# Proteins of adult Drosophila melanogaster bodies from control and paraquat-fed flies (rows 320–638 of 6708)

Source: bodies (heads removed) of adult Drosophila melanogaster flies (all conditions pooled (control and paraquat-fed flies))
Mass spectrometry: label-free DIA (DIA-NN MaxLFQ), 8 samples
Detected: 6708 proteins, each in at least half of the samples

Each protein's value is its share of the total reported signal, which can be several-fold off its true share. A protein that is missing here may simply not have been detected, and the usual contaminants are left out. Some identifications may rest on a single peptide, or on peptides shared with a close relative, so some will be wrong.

RpS23 – Small ribosomal subunit protein uS12 [Q8T3U2]; 520 ppm
Arf1 – ADP-ribosylation factor 1 [P61209]; 520 ppm
RpL6 – 60S ribosomal protein L6 [Q9V9W3]; 520 ppm
RpL28 – Large ribosomal subunit protein eL28 [Q9VZS5]; 520 ppm
RpS5a – Small ribosomal subunit protein uS7A [Q24186]; 520 ppm
MKP-like – Dual specificity protein phosphatase [X2JEB8]; 520 ppm
RpL18A – Large ribosomal subunit protein eL20 [P41093]; 520 ppm
l(2)efl – Protein lethal(2)essential for life [P82147]; 520 ppm
RpL3 – Large ribosomal subunit protein uL3 [O16797]; 510 ppm
Aldh-III – Aldehyde dehydrogenase type III, isoform Q [A0A0C4DHC8]; 510 ppm
RpL35A – 60S ribosomal protein L35a [Q9VNB9]; 500 ppm
smp-30 – Regucalcin [H8F4T3]; 500 ppm
Treh – Trehalase [Q9W2M2]; 500 ppm
RpS15 – 40S ribosomal protein S15 [Q7JZW2]; 500 ppm
Dmel\CG6628 – Venom allergen-1 [Q9VT84]; 500 ppm
RpS19a – Small ribosomal subunit protein eS19A [P39018]; 500 ppm
ATPCL – ATP-citrate synthase [Q7KN85]; 500 ppm
aspr – Asperous, isoform A [Q9W5X1]; 500 ppm
Gs1 – Glutamine synthetase 1, mitochondrial [P20477]; 490 ppm
Dmel\CG10911 – RE12410p [Q7JW48]; 490 ppm
eEF1alpha2 – Elongation factor 1-alpha 2 [P05303]; 490 ppm
RpS27 – 40S ribosomal protein S27 [Q9VBU9]; 490 ppm
Mitofilin – MICOS complex subunit Mic60 [P91928]; 490 ppm
Dmel\CG1648 – Uncharacterized protein, isoform B [A1Z7Z4]; 490 ppm
RpL22 – Large ribosomal subunit protein eL22 [P50887]; 480 ppm
Dmel\CG33340 – AT20732p [Q8IMW8]; 480 ppm
ACC – Acetyl-CoA carboxylase [A1Z784]; 480 ppm
ReepB – Receptor expression-enhancing protein [A1Z9M2]; 480 ppm
Men-b – Malic enzyme [E1JIZ4]; 480 ppm
Dmel\CG10527 – Farnesoic acid O-methyl transferase domain-containing protein [Q9W2M4]; 480 ppm
spidey – RH59310p [Q9W3N1]; 480 ppm
Mtpbeta – acetyl-CoA C-acyltransferase [Q9W1H8]; 480 ppm
Got1 – Aspartate transaminase [A1ZAA5]; 480 ppm
RpL34a – 60S ribosomal protein L34 [Q9VBH8]; 480 ppm
ND-B16.6 – Complex I-B16.6 [Q9W402]; 470 ppm
Hex-C – Phosphotransferase [Q7JYW9]; 470 ppm
Vha36-1 – V-type proton ATPase subunit D 1 [Q9V7D2]; 470 ppm
COX7AL2 – Cytochrome c oxidase subunit 7A-like 2, isoform A [Q6IHY5]; 470 ppm
Hsc70-5 – Heat shock 70 kDa protein cognate 5 [P29845]; 460 ppm
Rpt6 – 26S proteasome regulatory subunit 8 [O18413]; 460 ppm
Idgf4 – Chitinase-like protein Idgf4 [Q9W303]; 460 ppm
Rab6 – Ras-related protein Rab6 [O18334]; 460 ppm
MIP08535 – SCP domain-containing protein [Q2PDZ4]; 460 ppm
anon-SAGE:Wang-110 – trypsin [Q9VQA3]; 460 ppm
RpL26 – GEO07453p1 [Q9VVU2]; 450 ppm
Dmel\CG30395 – Uncharacterized protein [Q8MLV0]; 450 ppm
RpL21 – 60S ribosomal protein L21 [Q9V9M7]; 450 ppm
Sfp70A4 – GEO11768p1 [B4ZJA3]; 450 ppm
Cpr47Ea – Cuticular protein 47Ea [A1Z8H1]; 440 ppm
sta – Small ribosomal subunit protein uS2 [P38979]; 440 ppm
Sc2 – Very-long-chain enoyl-CoA reductase [Q9VZL3]; 440 ppm
Past1 – AT21416p [Q8T8W3]; 440 ppm
colt – Congested-like trachea protein [Q9VQG4]; 440 ppm
CG32919 – Fatty acyl-CoA reductase [Q9VG87]; 440 ppm
Mic26-27 – MICOS complex subunit [Q9VEY5]; 440 ppm
S-Lap7 – Cysteinylglycine-S-conjugate dipeptidase [Q500X4]; 440 ppm
eEF1gamma – Elongation factor 1-gamma [Q9NJH0]; 440 ppm
VhaSFD – V-type proton ATPase subunit H [Q9V3J1]; 430 ppm
cathD – Cathepsin D [Q7K485]; 430 ppm
RpS26 – Small ribosomal subunit protein eS26 [P13008]; 430 ppm
RpLP2 – Large ribosomal subunit protein P2 [P05389]; 430 ppm
Shmt – Serine hydroxymethyltransferase [Q9W457]; 420 ppm
sea – Citrate transport protein [Q7KSQ0]; 420 ppm
RpL31 – Large ribosomal subunit protein eL31 [Q9V597]; 420 ppm
Trap1 – Heat shock protein 75 kDa, mitochondrial [A1Z6L9]; 420 ppm
RpL19 – Large ribosomal subunit protein eL19 [P36241]; 420 ppm
Cnx99A – Calnexin 99A, isoform A [Q9VAL7]; 420 ppm
Acp32CD – Accessory gland protein Acp32CD [O46203]; 420 ppm
yata – N-terminal kinase-like protein [Q9VAH7]; 420 ppm
Irp-1B – Citrate hydro-lyase [Q9VGZ3]; 420 ppm
CG32281 – tRNA (guanine(37)-N(1))-methyltransferase [Q8IRE4]; 420 ppm
trol – Terribly reduced optic lobes, isoform AT [Q9W4Y3]; 420 ppm
CtsL1 – Cathepsin L1 [Q95029]; 420 ppm
Dmel\CG5023 – GH21596p [Q9I7J0]; 410 ppm
TER94 – Transitional endoplasmic reticulum ATPase TER94 [Q7KN62]; 410 ppm
ND-B18 – NADH dehydrogenase [ubiquinone] 1 beta subcomplex subunit 7 [Q9VXZ0]; 410 ppm
Vha13 – V-type proton ATPase subunit G [Q9XZH6]; 410 ppm
Dmel\CG34034 – Uncharacterized protein [E1JIS4]; 400 ppm
Prosalpha3 – Proteasome subunit alpha type-4 [P18053]; 400 ppm
chic – Profilin [P25843]; 400 ppm
bero – UPAR/Ly6 domain-containing protein bero [Q9VII1]; 400 ppm
Cndp2 – Carnosine dipeptidase 2, isoform A [Q8MT58]; 400 ppm
RpS18 – Small ribosomal subunit protein uS13 [P41094]; 400 ppm
Gdi – Rab GDP dissociation inhibitor [Q9VLB7]; 400 ppm
RpS17 – Small ribosomal subunit protein eS17 [P17704]; 390 ppm
PPO2 – Phenoloxidase 2 [Q9V521]; 390 ppm
Fundc1 – RE45833p [Q9VL16]; 390 ppm
PPO1 – tyrosinase [Q7K2W6]; 390 ppm
S-Lap3 – Cysteinylglycine-S-conjugate dipeptidase [Q961W5]; 380 ppm
alpha-Est7 – Carboxylic ester hydrolase [Q9VIB5]; 380 ppm
Obp99c – GEO07291p1 [Q9VAI9]; 380 ppm
RpL11 – Large ribosomal subunit protein uL5 [P46222]; 380 ppm
Ak2 – Adenylate kinase 2 [Q9U915]; 380 ppm
RH61753p – MICOS complex subunit MIC10 [Q8SY69]; 380 ppm
RpL7 – Large ribosomal subunit protein uL30 [P32100]; 380 ppm
Vha44 – V-type proton ATPase subunit C [Q9V7N5]; 380 ppm
Glt – Glutactin [P33438]; 370 ppm
Mecr – Enoyl-[acyl-carrier-protein] reductase, mitochondrial [Q9V6U9]; 370 ppm
Amph – Endophilin-A [Q7KLE5]; 370 ppm
EG:BACR7A4.14 – EG:BACR7A4.14 protein [Q9U1L2]; 370 ppm
Hex-A – Phosphotransferase [Q9W330]; 370 ppm
Pgd – 6-phosphogluconate dehydrogenase, decarboxylating [P41572]; 370 ppm
RpL38 – Large ribosomal subunit protein eL38 [Q9W5N2]; 370 ppm
Dmel\CG11975 – LD32381p [Q9VHJ2]; 370 ppm
Hsdl2 – Hydroxysteroid dehydrogenase-like protein 2 [Q9VB10]; 370 ppm
RpL24 – Large ribosomal subunit protein eL24 [Q9VJY6]; 370 ppm
Cyt-c-d – Cytochrome c-1 [P04657]; 370 ppm
fau – Protein anoxia up-regulated [C0HK95]; 360 ppm
Lip4 – Lipase 4, isoform C [M9PCU5]; 360 ppm
Dmel\CG11151 – GEO07753p1 [Q9VY92]; 360 ppm
Rap1 – Ras-related protein Rap1 [P08645]; 360 ppm
GstE9 – Glutathione S transferase E9 [Q7K8X7]; 360 ppm
Eglp4 – Entomoglyceroporin 4, isoform F [A0A0B4KFZ1]; 360 ppm
nrv1 – Sodium/potassium-transporting ATPase subunit beta-1 [Q24046]; 360 ppm
Vha100-2 – V-type proton ATPase subunit a [Q9VE75]; 350 ppm
Tgt – Queuine tRNA-ribosyltransferase catalytic subunit [Q9VPY8]; 350 ppm
Idgf6 – Imaginal disk growth factor 6 [Q23997]; 350 ppm
Dmel\CG7781 – Protein quiver [Q9VLP2]; 350 ppm
RpL36 – Large ribosomal subunit protein eL36 [P49630]; 350 ppm
RpL5 – Large ribosomal subunit protein uL18 [Q9W5R8]; 350 ppm
Acsl – Acyl-CoA synthetase long-chain, isoform J [A0A0B4KFE4]; 350 ppm
Sec61alpha – DSec61alpha [Q8STG9]; 350 ppm
Rab1 – FI01544p [O18332]; 350 ppm
Tctp – Translationally-controlled tumor protein homolog [Q9VGS2]; 350 ppm
Ldsdh1 – Short-chain dehydrogenase/reductase 3 [Q9W3K9]; 350 ppm
Fdh – Alcohol dehydrogenase class-3 [P46415]; 340 ppm
RpL17 – Large ribosomal subunit protein uL22 [Q9W3W8]; 340 ppm
PMCA – Calcium-transporting ATPase [Q59DP9]; 340 ppm
RpLP0 – Large ribosomal subunit protein uL10 [P19889]; 340 ppm
GluProRS – Bifunctional glutamate/proline--tRNA ligase [P28668]; 340 ppm
Qsox2 – Sulfhydryl oxidase [Q9VD61]; 340 ppm
Rho1 – Ras-like GTP-binding protein Rho1 [P48148]; 340 ppm
mEFTu1 – Elongation factor Tu [A1Z9E3]; 340 ppm
Dmel\CG1907 – Mitochondrial 2-oxoglutarate/malate carrier protein [Q9VAJ9]; 340 ppm
Dmel\CG3164 – Uncharacterized protein, isoform A [Q8IPV3]; 340 ppm
RpS21 – Small ribosomal subunit protein eS21 [O76927]; 340 ppm
RpS28b – Small ribosomal subunit protein eS28 [Q9W334]; 340 ppm
Dmel\CG4115 – LD12305p [Q9VGA3]; 340 ppm
Nap1 – LD21576p [Q9W1G7]; 330 ppm
Prosalpha7 – Proteasome subunit alpha type-3 [Q9V5C6]; 330 ppm
Sfp51E – Seminal fluid protein 51E [B4ZJ99]; 330 ppm
COX5A – Cytochrome c oxidase subunit 5A, mitochondrial [Q94514]; 330 ppm
cPges – Cytosolic Prostaglandin E synthase [Q9VH95]; 330 ppm
lost – LD30155p [Q9VN21]; 330 ppm
cg10407 – Juvenile hormone binding protein 5, isoform C [A0A126GUV0]; 330 ppm
alpha-Spec – Spectrin alpha chain [P13395]; 330 ppm
Nuak – Nuak1 ortholog, isoform M [A0A6H2EG35]; 330 ppm
Dmel\CG13220 – GEO09659p1 [Q6NP72]; 320 ppm
RpL30 – 60S ribosomal protein L30 [Q9VJ19]; 320 ppm
bark – Protein bark beetle [M9NDE3]; 320 ppm
Tudor-SN – Staphylococcal nuclease domain-containing protein 1 [Q9W0S7]; 320 ppm
Rab8 – LD44762p [O18338]; 320 ppm
CG9231 – UPF0389 protein CG9231 [Q9VW12]; 320 ppm
Hsc70Cb – Hsc70Cb, isoform G [M9MSL3]; 320 ppm
Uqcc1 – Ubiquinol-cytochrome c reductase complex assembly factor 1 [Q9VRZ7]; 310 ppm
BEST:GH12586 – IP01061p [Q9VSX2]; 310 ppm
FASN2 – 3-oxoacyl-[acyl-carrier-protein] reductase [M9PB21]; 310 ppm
Galphao – G protein alpha o subunit [P16378]; 310 ppm
LeuRS-m – Leucyl-tRNA synthetase [Q9VZ82]; 310 ppm
Pebp1 – LP12095p [Q9VD01]; 310 ppm
Ech1 [Q9W5W8]; 310 ppm
GM130 – Golgi matrix protein 130 kD [Q9W289]; 300 ppm
Aldh7A1 – Aldehyde dehydrogenase (NAD(+)) [Q8SXQ1]; 300 ppm
Dmel\CG9512 – GH11762p [Q9VY05]; 300 ppm
LManVI – Alpha-mannosidase [Q9VLH9]; 300 ppm
CG17896 – Probable methylmalonate-semialdehyde/malonate-semialdehyde dehydrogenase [acylating], mitochondrial [Q7KW39]; 300 ppm
Sar1 – small monomeric GTPase [Q9VD29]; 300 ppm
pug – C-1-tetrahydrofolate synthase, cytoplasmic [O96553]; 300 ppm
Spn27A – Serine protease inhibitor 27A [Q9V3N1]; 300 ppm
Mfe2 – Peroxisomal multifunctional enzyme type 2 [Q9VXJ0]; 300 ppm
Amy-p – Alpha-amylase A [P08144]; 300 ppm
lectin-46Ca – Lectin-46Ca [A1Z7Z6]; 300 ppm
mfas – FI19380p1 [Q86B94]; 300 ppm
ACSL1 – Long-chain-fatty-acid--CoA ligase [Q9VVT8]; 300 ppm
TpnC41C – Troponin C, isoform 1 [P47947]; 290 ppm
Cisd – CDGSH iron-sulfur domain protein [Q9VAM6]; 290 ppm
Tret1 – Trehalose transporter 1 [A1Z8N1]; 290 ppm
Dmel\CG4598 – Enoyl-CoA delta isomerase 1, mitochondrial [Q9VL68]; 290 ppm
Dmel\CG5973 – HL01515p [Q9VM11]; 290 ppm
Hacd1 – Very-long-chain (3R)-3-hydroxyacyl-CoA dehydratase [Q9VKD2]; 290 ppm
Rbp – RIM-binding protein, isoform F [A0A0B4JDC9]; 290 ppm
Dmel\CG7768 – Peptidyl-prolyl cis-trans isomerase [Q7K2I4]; 290 ppm
FASN3 – 3-oxoacyl-[acyl-carrier-protein] reductase [Q7PLB8]; 290 ppm
Dmel\CG31195 – MIP05539p [Q8IN49]; 290 ppm
AcCoAS – Acetyl-coenzyme A synthetase [Q9VP61]; 290 ppm
Bacc – Bacchus [Q9VQF7]; 280 ppm
Vha68-1 – V-type proton ATPase catalytic subunit A isoform 1 [P48602]; 280 ppm
Cpr49Aa – Cuticular protein 49Aa [A8DRW0]; 280 ppm
Dmel\CG3803 – RE54691p [Q9W1F5]; 280 ppm
Bap60 – Brahma-associated protein of 60 kDa [Q9VYG2]; 280 ppm
rngo – AT13091p [Q9VXF9]; 280 ppm
Dmel\CG8888 – GH26015p [Q7K3N4]; 280 ppm
HIP/HIP-R – Hsc70-interacting protein 1 [C4NYP8]; 280 ppm
Gs1l – Probable pseudouridine-5'-phosphatase [Q94529]; 280 ppm
ppl – Glycine cleavage system H protein, mitochondrial [Q9U616]; 280 ppm
CNBP – CCHC-type zinc finger nucleic acid binding protein [Q8T8R1]; 280 ppm
zormin – Zormin, isoform J [M9PBJ1]; 270 ppm
Cpr65Au – Cuticular protein 65Au, isoform A [Q9I7Q5]; 270 ppm
Fas1 – Fasciclin-1 [P10674]; 270 ppm
fbp – Fructose-bisphosphatase [A0A0U1RVK6]; 270 ppm
CG5532 – Transmembrane protein 14 homolog [Q9W1K0]; 270 ppm
Obp99b – General odorant-binding protein 99b [Q9VAI6]; 270 ppm
Prosbeta2 – Proteasome subunit beta [Q9VUJ1]; 270 ppm
CG15347-RB – LP18071p [F0JAP7]; 270 ppm
Dmel\CG9331 – Glyoxylate reductase/hydroxypyruvate reductase [Q8SZU0]; 270 ppm
Cdc42 – Cdc42 homolog [P40793]; 270 ppm
Pdxk – Pyridoxal kinase [Q7KUC2]; 270 ppm
LanA – Laminin subunit alpha [Q00174]; 270 ppm
Dmel\CG1440 – Bleomycin hydrolase [X2JEJ0]; 270 ppm
Sardh – Sarcosine dehydrogenase [A1ZAZ2]; 270 ppm
Hsp60C – 60 kDa heat shock protein homolog 2, mitochondrial [Q9VMN5]; 270 ppm
RpS8 – Small ribosomal subunit protein eS8 [Q8MLY8]; 270 ppm
Galk – GH11113p [Q95U34]; 260 ppm
cher – Filamin-A [Q9VEN1]; 260 ppm
Prat2 – Amidophosphoribosyltransferase [Q967S0]; 260 ppm
Gbeta13F – Guanine nucleotide-binding protein subunit beta-1 [P26308]; 260 ppm
Jhbp13 – GH20621p [Q9VK12]; 260 ppm
Dip-B – Dipeptidase B, isoform A [Q9VFQ9]; 260 ppm
RpL15 – Large ribosomal subunit protein eL15 [O17445]; 260 ppm
Dmel\CG5958 – MIP26555p1 [Q9VM12]; 260 ppm
Mtch – LD43650p [Q9V3Y4]; 260 ppm
Sccpdh1 – AT14148p [Q9VN86]; 260 ppm
Gabat – (S)-3-amino-2-methylpropionate transaminase [Q9VW68]; 260 ppm
Ar4 – LD24696p [Q7JVH6]; 260 ppm
AK-3 – Arginine kinase [Q9VF23]; 260 ppm
Vinc – Vinculin [O46037]; 260 ppm
Eip55E – Gamma-cystathionase [Q7JXZ2]; 250 ppm
CG17022 – Uncharacterized protein [Q9VLB4]; 250 ppm
Rpn3 – Probable 26S proteasome non-ATPase regulatory subunit 3 [P25161]; 250 ppm
Dmel\CG17687 – Cilia- and flagella-associated protein 43 [Q9VU57]; 250 ppm
Chd64 – Transgelin [Q9VZI1]; 250 ppm
capt – Adenylyl cyclase-associated protein [Q9VPX6]; 250 ppm
CG4928 – UNC93-like protein [Q9Y115]; 250 ppm
Bbd – Uncharacterized protein, isoform A [A1ZBU8]; 250 ppm
Aralar – Electrogenic aspartate/glutamate antiporter Aralar, mitochondrial [Q9VA73]; 250 ppm
Obp56e – GEO08224p1 [Q7K088]; 250 ppm
Gp93 – Heat shock protein 83 [Q9VAY2]; 250 ppm
Eaat1 – Amino acid transporter [A0A6H2EJK0]; 250 ppm
Pp2A-29B – Serine/threonine-protein phosphatase PP2A 65 kDa regulatory subunit [P36179]; 250 ppm
Lsd-2 – Lipid storage droplets surface-binding protein 2 [Q9VXY7]; 250 ppm
RpLP1 – Large ribosomal subunit protein P1 [P08570]; 240 ppm
CG12562 – Aldose 1-epimerase [Q9VP02]; 240 ppm
Ant2 – ADP/ATP translocase [O62526]; 240 ppm
eEF1beta – Probable elongation factor 1-beta [O96827]; 240 ppm
RyR – Ryanodine receptor [Q24498]; 240 ppm
S-Lap8 – Cysteinylglycine-S-conjugate dipeptidase [Q7K5K9]; 240 ppm
ND-15 – Complex I-15 kDa [Q7K1C0]; 240 ppm
Msp300 – Muscle-specific protein 300 kDa, isoform G [M9MRJ4]; 240 ppm
ocn – Sex-regulated protein janus-B [Q9Y170]; 240 ppm
MSBP – LD12946p [Q9VXM4]; 240 ppm
anon-WO0172774.89 – Uncharacterized protein, isoform A [Q9VTY2]; 240 ppm
Dmel\CG13887 – Endoplasmic reticulum transmembrane protein [Q9W0M4]; 240 ppm
Cyp6d5 – Probable cytochrome P450 6d5 [Q9VFP1]; 240 ppm
Sfxn1-3 – Sideroflexin-1-3 [Q9VN13]; 240 ppm
Dmel\CG1703 – ATP-binding cassette sub-family F member 1 [Q9VYW4]; 230 ppm
Ppn – Papilin [Q868Z9]; 230 ppm
beta-Spec – Spectrin beta chain [Q00963]; 230 ppm
Gale – UDP-glucose 4-epimerase [Q9W0P5]; 230 ppm
RpS11 – Small ribosomal subunit protein uS17 [Q0E9B6]; 230 ppm
ScpX – Acetyl-CoA C-myristoyltransferase [Q9VJ43]; 230 ppm
Sec61beta – Protein transport protein Sec61 subunit beta [Q7JZN0]; 230 ppm
Dmel\CG7997 – Alpha-galactosidase [Q7K127]; 230 ppm
Prosalpha1 – Proteasome subunit alpha type-6 [Q9XZJ4]; 230 ppm
Etf-QO – Electron transfer flavoprotein-ubiquinone oxidoreductase [Q7JWF1]; 230 ppm
vkg – Viking, isoform A [Q9VMV5]; 230 ppm
Hsp26 – Heat shock protein 26 [P02517]; 230 ppm
Atg17 – Autophagy-related 17, isoform B [Q7KTS2]; 230 ppm
Rac2 – Ras-related protein Rac2 [P48554]; 230 ppm
Npc2g – Niemann-Pick type C-2g, isoform A [Q9VA42]; 230 ppm
FeCh – Ferrochelatase, mitochondrial [Q9V9S8]; 230 ppm
Prps – Ribose-phosphate diphosphokinase [Q9VT33]; 230 ppm
Hibadh – 3-hydroxyisobutyrate dehydrogenase, mitochondrial [Q9V8M5]; 230 ppm
Ak3 – GTP:AMP phosphotransferase, mitochondrial [Q9VGU6]; 220 ppm
Gat – Transporter [Q9V4E7]; 220 ppm
eIF2beta – Eukaryotic translation initiation factor 2 subunit 2 [P41375]; 220 ppm
Droj2 – DnaJ-like-2, isoform A [Q9VFV9]; 220 ppm
G6pd – Glucose-6-phosphate 1-dehydrogenase [P12646]; 220 ppm
Nipsnap – Protein NipSnap [Q9VXK0]; 220 ppm
Ugt49B1 – UDP-glucuronosyltransferase [Q9W2J4]; 220 ppm
Dmel\CG6329 – Protein quiver [Q7K188]; 220 ppm
Dmel\CG6028 – GH23390p [Q95SI7]; 220 ppm
Moe – Moesin/ezrin/radixin homolog 1 [P46150]; 220 ppm
LanB1 – Laminin subunit beta-1 [P11046]; 220 ppm
eff – Ubiquitin-conjugating enzyme E2-17 kDa [P25867]; 220 ppm
Surf4 – Surfeit locus protein 4 homolog [O18405]; 220 ppm
RpS29 – Small ribosomal subunit protein uS14 [Q9VH69]; 220 ppm
Mal-A1 – Maltase A1 [P07190]; 220 ppm
pAbp – Polyadenylate-binding protein [P21187]; 220 ppm
CG13335 – GEO02102p1 [Q8IH23]; 220 ppm
sqd – RNA-binding protein squid [Q08473]; 210 ppm
Dmel\CG42564 – SCP domain-containing protein [Q9VI17]; 210 ppm
Gip – Putative hydroxypyruvate isomerase [P36951]; 210 ppm
bb8 – Glutamate dehydrogenase [Q9VCN3]; 210 ppm
FOHSDR – GH01837p [Q9VDC0]; 210 ppm
flr – Actin-interacting protein 1 [Q9VU68]; 210 ppm
BcDNA:RE30174 – CG16985 protein [Q9VZZ6]; 210 ppm
GS – Uncharacterized protein, isoform F [M9NFH8]; 210 ppm
vir-1 – FI07211p [Q0E8R1]; 210 ppm
Prosbeta7 – Proteasome subunit beta type-4 [Q9VNA5]; 210 ppm
ben – Ubiquitin-conjugating enzyme E2 N [P35128]; 210 ppm
Chc – Clathrin heavy chain [P29742]; 210 ppm
BEST:GH25016 – RE42475p [Q8SYQ4]; 210 ppm
D2hgdh – D-2-hydroxyglutarate dehydrogenase, mitochondrial [Q7K511]; 210 ppm
mdcds_23070 – Uncharacterized protein [A1Z8Z9]; 210 ppm
Hmu – Adipocyte plasma membrane-associated protein Hemomucin [Q9VB46]; 210 ppm
whd – Carnitine O-palmitoyltransferase [Q9V3K9]; 210 ppm
Baldspot – Very long chain fatty acid elongase 6 [Q9VV87]; 210 ppm
Sfp35C – RT04067p [D1Z365]; 210 ppm
CG8154 – Uncharacterized protein, isoform M [M9PF57]; 210 ppm
Tom20 – LD34461p [Q95RF6]; 210 ppm
ringer – Tubulin polymerization-promoting protein homolog [Q9VV43]; 210 ppm
mil – AT14585p [Q9VAZ1]; 210 ppm
Su(P) – Microsomal prostaglandin E synthase 2 [Q9V420]; 210 ppm
dj-1beta – Protein dj-1beta [Q9VA37]; 210 ppm
Gyg – Glycogenin, isoform E [A0A0B4LFW5]; 210 ppm
AOX1 – Aldehyde oxidase 1 [Q9VF53]; 210 ppm
CG9338 – UPAR/Ly6 domain-containing protein CG9338 [Q9VIH9]; 210 ppm
Rpn10 – 26S proteasome non-ATPase regulatory subunit 4 [P55035]; 210 ppm
GlcAT-I – Galactosylgalactosylxylosylprotein 3-beta-glucuronosyltransferase I [O97422]; 200 ppm